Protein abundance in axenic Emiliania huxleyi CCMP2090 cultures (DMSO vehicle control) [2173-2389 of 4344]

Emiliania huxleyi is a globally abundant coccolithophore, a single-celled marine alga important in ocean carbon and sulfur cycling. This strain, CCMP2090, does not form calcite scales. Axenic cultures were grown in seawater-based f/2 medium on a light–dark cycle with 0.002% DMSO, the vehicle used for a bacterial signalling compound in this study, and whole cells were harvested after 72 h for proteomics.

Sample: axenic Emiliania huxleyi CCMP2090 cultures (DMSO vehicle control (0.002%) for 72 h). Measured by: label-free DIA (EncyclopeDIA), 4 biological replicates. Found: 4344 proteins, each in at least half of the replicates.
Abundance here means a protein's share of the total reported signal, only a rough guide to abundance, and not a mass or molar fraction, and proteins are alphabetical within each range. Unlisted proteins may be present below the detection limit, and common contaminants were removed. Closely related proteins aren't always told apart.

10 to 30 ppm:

| gene | accession | name |
| --- | --- | --- |
| A0A0D3K0S9 | A0A0D3K0S9 | FAD/NAD(P)-binding domain-containing protein |
| ALDH12 | R1E825 | Putative aldehyde dehydrogenase |
| Apm4 | R1BJ64 | Apm4, medium subunit of the adaptin 4 complex |
| EHUX00137_LOCUS31681 | R1DNI8 | Prefoldin subunit 3 |
| EHUX00137_LOCUS32780 | R1CVS2 | Amidohydrolase-related domain-containing protein |
| EHUX00137_LOCUS48285 | R1DIW4 | Acyltransferase |
| EMIHUDRAFT_100149 | R1CYF0 | Uncharacterized protein |
| EMIHUDRAFT_100296 | R1F1R8 | Protein kinase domain-containing protein |
| EMIHUDRAFT_101892 | R1EC56 | Uncharacterized protein |
| EMIHUDRAFT_104048 | R1DPX8 | SET domain-containing protein |
| EMIHUDRAFT_104768 | R1BMY0 | Uncharacterized protein |
| EMIHUDRAFT_104940 | R1DJ14 | Alkyl hydroperoxide reductase subunit C/ Thiol specific antioxidant domain-containing protein |
| EMIHUDRAFT_106249 | R1BFX0 | MI domain-containing protein |
| EMIHUDRAFT_106738 | R1BAV6 | ShKT domain-containing protein |
| EMIHUDRAFT_109098 | R1DVF0 | Uncharacterized protein |
| EMIHUDRAFT_110098 | R1FC88 | SMP-30/Gluconolactonase/LRE-like region domain-containing protein |
| EMIHUDRAFT_112005 | R1FBZ5 | J domain-containing protein |
| EMIHUDRAFT_112513 | R1F9A9 | PROP1-like PPR domain-containing protein |
| EMIHUDRAFT_116913 | R1EGB7 | MBD domain-containing protein |
| EMIHUDRAFT_119762 | R1DGP7 | UBA domain-containing protein |
| EMIHUDRAFT_123118 | R1F620 | SET domain-containing protein |
| EMIHUDRAFT_124218 | R1DZJ3 | Dipeptidylpeptidase IV N-terminal domain-containing protein |
| EMIHUDRAFT_197369 | R1DJZ1 | Splicing factor YJU2 |
| EMIHUDRAFT_197398 | R1DVM5 | TLDc domain-containing protein |
| EMIHUDRAFT_197644 | R1DW48 | SAM-dependent MTase RsmB/NOP-type domain-containing protein |
| EMIHUDRAFT_198017 | R1BIC3 | Mitochondrial import inner membrane translocase subunit TIM16 |
| EMIHUDRAFT_198706 | R1BC24 | POTRA domain-containing protein |
| EMIHUDRAFT_198909 | R1D374 | ER membrane protein complex subunit 7 beta-sandwich domain-containing protein |
| EMIHUDRAFT_199288 | R1CT96 | WW domain-containing protein |
| EMIHUDRAFT_200254 | R1DWZ5 | Uncharacterized protein |
| EMIHUDRAFT_200807 | R1EHH4 | Uncharacterized protein |
| EMIHUDRAFT_201423 | R1FIK2 | Secreted protein |
| EMIHUDRAFT_202818 | R1D9N9 | Uncharacterized protein |
| EMIHUDRAFT_204165 | R1D011 | Lipoyl-binding domain-containing protein |
| EMIHUDRAFT_205047 | R1EKD9 | TLC domain-containing protein |
| EMIHUDRAFT_205252 | R1EW71 | Rieske domain-containing protein |
| EMIHUDRAFT_205477 | R1EZZ8 | Uncharacterized protein |
| EMIHUDRAFT_206645 | R1EUS9 | Uncharacterized protein |
| EMIHUDRAFT_207496 | R1CD74 | NADH-ubiquinone oxidoreductase 21kDa subunit N-terminal domain-containing protein |
| EMIHUDRAFT_208370 | R1CCR1 | Uncharacterized protein |
| EMIHUDRAFT_209738 | R1E402 | Uncharacterized protein |
| EMIHUDRAFT_209862 | R1E487 | S1 motif domain-containing protein |
| EMIHUDRAFT_210535 | R1DZK9 | Signal recognition particle 9 kDa protein |
| EMIHUDRAFT_212232 | R1DGU7 | Endoribonuclease L-PSP |
| EMIHUDRAFT_212973 | R1DQX4 | Methyltransferase FkbM domain-containing protein |
| EMIHUDRAFT_215362 | R1D6E5 | NAD-dependent epimerase/dehydratase domain-containing protein |
| EMIHUDRAFT_217412 | R1DCU8 | Prefoldin subunit 5 |
| EMIHUDRAFT_218032 | R1BE78 | PsbP C-terminal domain-containing protein |
| EMIHUDRAFT_218037 | R1DAU1 | UAS domain-containing protein |
| EMIHUDRAFT_220181 | R1CS32 | Sulfotransferase domain-containing protein |
| EMIHUDRAFT_222186 | R1E0C0 | Sulfotransferase domain-containing protein |
| EMIHUDRAFT_224173 | R1FSU3 | indole-3-glycerol-phosphate synthase |
| EMIHUDRAFT_224700 | R1DS52 | Activator of Hsp90 ATPase AHSA1-like N-terminal domain-containing protein |
| EMIHUDRAFT_227399 | R1F9H2 | Signal recognition particle SRP54 subunit M-domain domain-containing protein |
| EMIHUDRAFT_227462 | R1FJD7 | Uncharacterized protein |
| EMIHUDRAFT_228870 | R1DEY2 | Nucleoporin Nup133/Nup155-like N-terminal domain-containing protein |
| EMIHUDRAFT_229063 | R1DER5 | Uncharacterized protein |
| EMIHUDRAFT_231682 | R1F843 | Dihydrodipicolinate synthase family protein |
| EMIHUDRAFT_231714 | R1F857 | RanBP2-type domain-containing protein |
| EMIHUDRAFT_233028 | R1CSP3 | Short chain dehydrogenase |
| EMIHUDRAFT_235597 | R1ELR8 | Heme-binding protein |
| EMIHUDRAFT_237306 | R1EYG5 | Uncharacterized protein |
| EMIHUDRAFT_239062 | R1CLH9 | Putative hydroxyacyl-coenzyme A dehydrogenase/3-ketoacyl-coenzyme A thiolase/enoyl-coenzyme A hydratase alpha subunit |
| EMIHUDRAFT_240263 | R1EHR7 | PITH domain-containing protein |
| EMIHUDRAFT_243977 | R1E9L9 | Uncharacterized protein |
| EMIHUDRAFT_245564 | R1C148 | Parahox neighbor |
| EMIHUDRAFT_249738 | R1CWD4 | Translation initiation factor eIF2B subunit beta |
| EMIHUDRAFT_250443 | R1B5B4 | CBS domain-containing protein |
| EMIHUDRAFT_251286 | R1DXE5 | Uncharacterized protein |
| EMIHUDRAFT_251701 | R1FI10 | Uncharacterized protein |
| EMIHUDRAFT_251886 | R1FQG8 | Plastid lipid-associated protein/fibrillin conserved domain-containing protein |
| EMIHUDRAFT_258834 | R1DCX5 | Uncharacterized protein |
| EMIHUDRAFT_314847 | R1F5Y6 | RNA cytidine acetyltransferase |
| EMIHUDRAFT_356657 | R1E0E0 | Steroid 5-alpha reductase C-terminal domain-containing protein |
| EMIHUDRAFT_358643 | R1BI43 | NADP-dependent oxidoreductase domain-containing protein |
| EMIHUDRAFT_360999 | R1FMM9 | ATP-dependent Clp protease proteolytic subunit |
| EMIHUDRAFT_362919 | R1DJR2 | Uncharacterized protein |
| EMIHUDRAFT_363286 | R1F7F2 | Hydroxylysine kinase |
| EMIHUDRAFT_364204 | R1DBR8 | Ribosome biogenesis regulatory protein |
| EMIHUDRAFT_366695 | R1F277 | Strictosidine synthase conserved region domain-containing protein |
| EMIHUDRAFT_367313 | R1CS89 | CRAL-TRIO domain-containing protein |
| EMIHUDRAFT_413817 | R1EM03 | Protein ENHANCED DISEASE RESISTANCE 2 C-terminal domain-containing protein |
| EMIHUDRAFT_413951 | R1CR46 | SPRY domain-containing protein |
| EMIHUDRAFT_416204 | R1C0Q2 | Glutamine--fructose-6-phosphate aminotransferase [isomerizing] |
| EMIHUDRAFT_420425 | R1DV44 | Uncharacterized protein |
| EMIHUDRAFT_425018 | R1E0D4 | glycerol kinase |
| EMIHUDRAFT_425512 | R1D5P1 | CCT-beta |
| EMIHUDRAFT_426690 | R1FCR9 | histidinol-phosphate transaminase |
| EMIHUDRAFT_426835 | R1D2P8 | aspartyl aminopeptidase |
| EMIHUDRAFT_427260 | R1E130 | Protein kinase domain-containing protein |
| EMIHUDRAFT_427672 | R1BYW7 | Cullin family profile domain-containing protein |
| EMIHUDRAFT_428161 | R1B4Z8 | Uncharacterized protein |
| EMIHUDRAFT_428171 | R1DKF7 | Uncharacterized protein |
| EMIHUDRAFT_431902 | R1G867 | non-specific serine/threonine protein kinase |
| EMIHUDRAFT_432527 | R1DV18 | Uncharacterized protein |
| EMIHUDRAFT_432834 | R1DF10 | Uncharacterized protein |
| EMIHUDRAFT_432851 | R1DF44 | Uncharacterized protein |
| EMIHUDRAFT_432859 | R1BI28 | Golgi apparatus membrane protein TVP23 homolog |
| EMIHUDRAFT_433014 | R1D899 | von Willebrand factor type A domain-containing protein |
| EMIHUDRAFT_433710 | R1FCS2 | Uncharacterized protein |
| EMIHUDRAFT_433781 | R1FPL3 | Peptidyl-prolyl cis-trans isomerase |
| EMIHUDRAFT_433938 | R1DGT2 | Uncharacterized protein |
| EMIHUDRAFT_434325 | R1EWN4 | Thioredoxin domain-containing protein |
| EMIHUDRAFT_434622 | R1F200 | Pentacotripeptide-repeat region of PRORP domain-containing protein |
| EMIHUDRAFT_434759 | R1EZN3 | Vacuolar import/degradation Vid27 C-terminal domain-containing protein |
| EMIHUDRAFT_435377 | R1E706 | Chromo domain-containing protein |
| EMIHUDRAFT_436109 | R1CB95 | F5/8 type C domain-containing protein |
| EMIHUDRAFT_436335 | R1DTP2 | Uncharacterized protein |
| EMIHUDRAFT_436621 | R1E4Z4 | PPM-type phosphatase domain-containing protein |
| EMIHUDRAFT_436840 | R1DIG2 | Septin-type G domain-containing protein |
| EMIHUDRAFT_437163 | R1DEY5 | Peptidase C1A papain C-terminal domain-containing protein |
| EMIHUDRAFT_438850 | R1CUJ1 | NECAP PHear domain-containing protein |
| EMIHUDRAFT_439101 | R1CQS8 | AAA+ ATPase domain-containing protein |
| EMIHUDRAFT_439203 | R1D0S7 | DUF1995 domain-containing protein |
| EMIHUDRAFT_439266 | R1CP45 | Uncharacterized protein |
| EMIHUDRAFT_439478 | R1G4P6 | RRM domain-containing protein |
| EMIHUDRAFT_439805 | R1DY35 | Uncharacterized protein |
| EMIHUDRAFT_440166 | R1FRP1 | Uncharacterized protein |
| EMIHUDRAFT_441326 | R1FF64 | SHOCT domain-containing protein |
| EMIHUDRAFT_441379 | R1FEI9 | Putative acyl-CoA dehydrogenase |
| EMIHUDRAFT_441848 | R1B4U8 | MARVEL domain-containing protein |
| EMIHUDRAFT_442407 | R1F5W3 | Reactive oxygen species modulator 1 |
| EMIHUDRAFT_442456 | R1EVI9 | 3-hydroxyisobutyryl-coenzyme A hydrolase |
| EMIHUDRAFT_443353 | R1CW07 | Uncharacterized protein |
| EMIHUDRAFT_443681 | R1CRN2 | Uncharacterized protein |
| EMIHUDRAFT_443881 | R1ECE1 | Digalactosyldiacylglycerol synthase |
| EMIHUDRAFT_444262 | R1ENU4 | SAM domain-containing protein |
| EMIHUDRAFT_444344 | R1CHN6 | Uncharacterized protein |
| EMIHUDRAFT_445221 | R1C3Y4 | Uncharacterized protein |
| EMIHUDRAFT_445572 | R1BZ43 | NADPH-dependent FMN reductase-like domain-containing protein |
| EMIHUDRAFT_446640 | R1B699 | Large ribosomal subunit protein uL18c |
| EMIHUDRAFT_447795 | R1EQD8 | Alanine aminotransferase |
| EMIHUDRAFT_447922 | R1DU91 | Tripeptidyl-peptidase II |
| EMIHUDRAFT_448439 | R1BIK5 | E2F/DP family winged-helix DNA-binding domain-containing protein |
| EMIHUDRAFT_448733 | R1G5X5 | Rubisco LSMT substrate-binding domain-containing protein |
| EMIHUDRAFT_448890 | R1G1B7 | Major facilitator superfamily (MFS) profile domain-containing protein |
| EMIHUDRAFT_449550 | R1FFU6 | Uncharacterized protein |
| EMIHUDRAFT_450035 | R1F5T2 | ATPase |
| EMIHUDRAFT_450146 | R1CVN4 | Myosin motor domain-containing protein |
| EMIHUDRAFT_450290 | R1CUY7 | Leucine-rich repeat-containing N-terminal plant-type domain-containing protein |
| EMIHUDRAFT_451433 | R1E3A6 | Uncharacterized protein |
| EMIHUDRAFT_451443 | R1E122 | Uncharacterized protein |
| EMIHUDRAFT_451706 | R1DLC3 | Uncharacterized protein |
| EMIHUDRAFT_452155 | R1DDL5 | Mitochondrial import inner membrane translocase subunit Tim21 |
| EMIHUDRAFT_452201 | R1DCX2 | Putative ABC transporter |
| EMIHUDRAFT_452311 | R1DB98 | UDP-glucose:glyco protein glucosyltransferase |
| EMIHUDRAFT_452324 | R1DLX9 | Uncharacterized protein |
| EMIHUDRAFT_452341 | R1DBH3 | peptidylprolyl isomerase |
| EMIHUDRAFT_452764 | R1BKL2 | N(6)-L-threonylcarbamoyladenine synthase |
| EMIHUDRAFT_453005 | R1D2M6 | WW domain-containing protein |
| EMIHUDRAFT_453346 | R1BCY2 | THO complex subunit 1 |
| EMIHUDRAFT_453369 | R1CX81 | Hydroxyisourate hydrolase |
| EMIHUDRAFT_453442 | R1CW60 | J domain-containing protein |
| EMIHUDRAFT_453644 | R1BB58 | Uncharacterized protein |
| EMIHUDRAFT_454228 | R1DZK8 | Uncharacterized protein |
| EMIHUDRAFT_454614 | R1DT22 | Uncharacterized protein |
| EMIHUDRAFT_454785 | R1FW97 | Uncharacterized protein |
| EMIHUDRAFT_454904 | R1FV81 | Ubiquitin-like domain-containing protein |
| EMIHUDRAFT_454914 | R1DQT7 | Plastocyanin-like domain-containing protein |
| EMIHUDRAFT_455093 | R1FLF2 | H/ACA ribonucleoprotein complex subunit 2 |
| EMIHUDRAFT_455715 | R1DFP2 | alpha-1,2-Mannosidase |
| EMIHUDRAFT_457603 | R1CRI1 | Uncharacterized protein |
| EMIHUDRAFT_457734 | R1ENB4 | Methyl-accepting transducer domain-containing protein |
| EMIHUDRAFT_458609 | R1EB11 | Uncharacterized protein |
| EMIHUDRAFT_458718 | R1EEW9 | Uncharacterized protein |
| EMIHUDRAFT_459877 | R1DH46 | Sugar phosphate phosphatase |
| EMIHUDRAFT_461035 | R1E3D7 | SMB domain-containing protein |
| EMIHUDRAFT_461078 | R1CTD2 | CobW C-terminal domain-containing protein |
| EMIHUDRAFT_462013 | R1D3T2 | Uncharacterized protein |
| EMIHUDRAFT_462994 | R1F1Z6 | BRCT domain-containing protein |
| EMIHUDRAFT_463550 | R1CNU5 | Major facilitator superfamily (MFS) profile domain-containing protein |
| EMIHUDRAFT_46465 | R1D1B3 | Isomerase |
| EMIHUDRAFT_464692 | R1DS37 | Peptidase C1A papain C-terminal domain-containing protein |
| EMIHUDRAFT_465097 | R1D9A0 | Uncharacterized protein |
| EMIHUDRAFT_465191 | R1D849 | threonine ammonia-lyase |
| EMIHUDRAFT_465850 | R1DCN7 | E2F/DP family winged-helix DNA-binding domain-containing protein |
| EMIHUDRAFT_466107 | R1CRW3 | N-acetyltransferase domain-containing protein |
| EMIHUDRAFT_466244 | R1CPI7 | Uncharacterized protein |
| EMIHUDRAFT_467056 | R1FEF9 | Uncharacterized protein |
| EMIHUDRAFT_468588 | R1F1K4 | Fatty acid desaturase domain-containing protein |
| EMIHUDRAFT_469213 | R1EQL5 | Choice-of-anchor I domain-containing protein |
| EMIHUDRAFT_469449 | R1CM66 | W2 domain-containing protein |
| EMIHUDRAFT_469489 | R1EKS4 | RING-type domain-containing protein |
| EMIHUDRAFT_469808 | R1EEI2 | GHMP kinase N-terminal domain-containing protein |
| EMIHUDRAFT_471193 | R1D6I5 | Cyclin-like domain-containing protein |
| EMIHUDRAFT_47629 | R1F5V2 | HslU--HslV peptidase proteolytic subunit |
| EMIHUDRAFT_49436 | R1DAK5 | RRM domain-containing protein |
| EMIHUDRAFT_52888 | R1DLJ0 | Molybdate-anion transporter |
| EMIHUDRAFT_54282 | R1DLE1 | Uncharacterized protein |
| EMIHUDRAFT_58569 | R1EUW1 | Nucleoside diphosphate kinase |
| EMIHUDRAFT_59123 | R1C287 | Prefoldin subunit 6 |
| EMIHUDRAFT_63012 | R1DMS8 | RRM domain-containing protein |
| EMIHUDRAFT_63841 | R1ETX3 | NADPH:adrenodoxin oxidoreductase, mitochondrial |
| EMIHUDRAFT_63987 | R1F7R8 | Glutathione reductase |
| EMIHUDRAFT_64057 | R1EP57 | Peptidase M16 |
| EMIHUDRAFT_64961 | R1DDQ3 | 3-hydroxyisobutyrate dehydrogenase |
| EMIHUDRAFT_65967 | R1BP27 | Deoxyribodipyrimidine photo-lyase |
| EMIHUDRAFT_66324 | R1DY59 | Eukaryotic translation initiation factor 5B |
| EMIHUDRAFT_66757 | R1DY16 | Mitochondrial polypeptide chain release factor |
| EMIHUDRAFT_69517 | R1FP40 | ATP-dependent metalloprotease FtsH |
| EMIHUDRAFT_74571 | R1CJ18 | non-specific serine/threonine protein kinase |
| EMIHUDRAFT_75480 | R1DXK3 | RNA helicase |
| EMIHUDRAFT_78573 | R1DRG6 | Peptidyl-prolyl cis-trans isomerase |
| EMIHUDRAFT_96054 | R1C6Q9 | Uncharacterized protein |
| EMIHUDRAFT_97115 | R1BDB1 | CSD domain-containing protein |
| EMIHUDRAFT_97762 | R1DVW4 | Translation initiation factor eIF2B subunit gamma |
| EMIHUDRAFT_98658 | R1DFI1 | Uncharacterized protein |
| EMIHUDRAFT_98694 | R1FLQ2 | DUF1995 domain-containing protein |
| EMIHUDRAFT_99796 | R1F2D8 | Amine oxidase domain-containing protein |
| EMIHUDRAFT_99883 | R1CZ63 | SET domain-containing protein |
| EMIHUDRAFT_99980 | R1D0K3 | Uncharacterized protein |
| GTR2-1 | R1CYH9 | GTR2, GTR/RAG family GTPase |
| Lhcf54 | R1DWM4 | Light harvesting protein |
| MAP2 | R1DIV7 | Membrane aminopeptidase I |
| PDK1 | R1FC28 | Protein-serine/threonine kinase |
| PKS9 | R1BNS0 | Polyketide synthase |
| SPK1 | R1FSA2 | Putative sphingosine kinase 1 |